# Aedes aegypti 5572552 26S protease (S4) regulatory subunit, putative

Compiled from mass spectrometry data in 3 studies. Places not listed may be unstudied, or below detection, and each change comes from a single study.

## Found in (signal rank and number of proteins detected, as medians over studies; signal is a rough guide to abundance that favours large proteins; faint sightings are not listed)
Aag-2 cells (Aedes aegypti with Chikungunya virus)	no. 300 of 1300 (1 study)
midgut	no. 520 of 2900 (1 study)
Aag-2 cells	no. 390 of 1400 (1 study)
testis (Aedes aegypti with Wolbachia pipientis)	no. 850 of 2400 (1 study)

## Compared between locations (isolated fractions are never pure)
Aedes aegypti; early embryo vs testis: 3.8x lower (n=3)